Metabolites in culture medium of mouse Pfa1 fibroblasts 72 hours after tamoxifen-induced GPX4 deletion versus untreated cultures

In Pfa1 mouse embryonic fibroblasts, tamoxifen activates Cre to delete the Gpx4 gene, which leads to ferroptotic death. By 72 hours essentially no cells remain in the tamoxifen-treated wells. Supernatants from these wells were compared with those of untreated cultures that kept growing for the same time.

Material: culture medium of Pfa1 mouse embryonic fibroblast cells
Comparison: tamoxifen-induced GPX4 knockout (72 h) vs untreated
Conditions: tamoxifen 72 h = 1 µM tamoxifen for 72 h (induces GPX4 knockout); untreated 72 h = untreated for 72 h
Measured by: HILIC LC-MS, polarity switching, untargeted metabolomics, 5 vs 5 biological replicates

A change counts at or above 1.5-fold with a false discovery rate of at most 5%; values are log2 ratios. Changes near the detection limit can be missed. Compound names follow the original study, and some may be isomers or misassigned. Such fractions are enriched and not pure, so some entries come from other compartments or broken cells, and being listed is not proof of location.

Of 124 compounds compared, 6 were higher and 7 lower in “tamoxifen 72 h” than in “untreated 72 h”.

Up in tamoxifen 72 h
{"compound": "Methylhistidine", "log2_ratio": "+2.9", "q": 0.03}
{"compound": "Dimethylarginine", "log2_ratio": "+2.1", "q": 0.04}
{"compound": "Lysine", "log2_ratio": "+1.9", "q": "3e-07"}
{"compound": "Guanidoacetic acid", "log2_ratio": "+1.6", "q": 0.02}
{"compound": "Erythritol", "log2_ratio": "+1.6", "q": 0.02}
{"compound": "Carnitine", "log2_ratio": "+1.0", "q": "3e-05"}

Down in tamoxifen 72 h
{"metabolite": "1-Methylnicotinamide", "log2_ratio": -1.2, "q": 0.05}
{"metabolite": "Glutathione", "log2_ratio": -1.1, "q": 0.01}
{"metabolite": "Homoarginine", "log2_ratio": -1.0, "q": "3e-05"}
{"metabolite": "Citric acid", "log2_ratio": -1.0, "q": "1e-07"}
{"metabolite": "GDP-glucose", "log2_ratio": -1.0, "q": "9e-09"}
{"metabolite": "Malic acid", "log2_ratio": -1.0, "q": "1e-06"}
{"metabolite": "gamma-Glutamylglutamic acid", "log2_ratio": -0.8, "q": "6e-08"}

Medium from the dead cultures closely resembles medium taken at earlier times from every culture. Many differences therefore reflect the absence of living cells that consume nutrients such as lysine and export metabolites such as citrate, malate and glutathione, rather than release from dying cells. Methylhistidine, dimethylarginine and guanidoacetic acid are higher, and 1-methylnicotinamide is lower.